**Mus musculus Krt34 – Keratin, type I cuticular Ha4**

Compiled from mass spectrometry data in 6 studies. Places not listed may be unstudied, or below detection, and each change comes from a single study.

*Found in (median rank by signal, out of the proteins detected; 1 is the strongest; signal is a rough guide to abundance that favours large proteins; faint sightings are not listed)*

- back skin dermis | rank 14 of 1900 (1 study)
- ear dermis | rank 260 of 2000 (1 study)
- saliva | rank 430 of 2700 (1 study)
- skin | rank 660 of 5400 (2 studies, 65 to 1300)
- forepaw | rank 1100 of 3500 (1 study)

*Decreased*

- imiquimod with vehicle gel vs vehicle gel only, in back skin of adult mice: quantified only in vehicle control (n=6)